# Toxoplasma gondii SAG-related sequence SRS19C (TGGT1_301160)

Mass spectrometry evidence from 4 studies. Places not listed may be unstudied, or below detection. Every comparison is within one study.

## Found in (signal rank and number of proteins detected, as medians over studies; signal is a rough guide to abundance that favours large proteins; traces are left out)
* tachyzoites — #2100 of 4800 (2 studies, 1500 to 2800)
* cultured cells — #1700 of 2600 (1 study)

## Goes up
* iron depletion (deferoxamine) vs control [Toxoplasma gondii GT1 tachyzoites purified from infected human foreskin fibroblast cultures]: 1.7x (n=3)

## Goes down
* RNA-binding-deficient TgPRO mutant vs wild-type TgPRO, both at ambient 21% oxygen [Toxoplasma gondii tachyzoites (RH dKU80 background) complemented with TgPRO, grown in human fibroblasts and isolated]: 1.5x (n=3)